Tc00.1047053511051.70, Aminopeptidase in Trypanosoma cruzi [Q4D5P1]

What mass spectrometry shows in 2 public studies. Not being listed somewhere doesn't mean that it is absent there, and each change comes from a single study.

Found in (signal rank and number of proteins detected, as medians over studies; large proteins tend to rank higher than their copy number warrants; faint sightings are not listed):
  amastigotes | #110 of 4700 (1 study)
  trypomastigotes | #100 of 3400 (1 study)
  epimastigotes | #270 of 7500 (1 study)
  cultured cells | #560 of 1900 (1 study)
  cultured cells | #890 of 1900 (1 study)

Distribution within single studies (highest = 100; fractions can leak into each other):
  trypomastigotes 100, amastigotes 94, epimastigotes 46

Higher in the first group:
  amastigote vs epimastigote stage — Trypanosoma cruzi CL Brener parasites — 2x (n=8)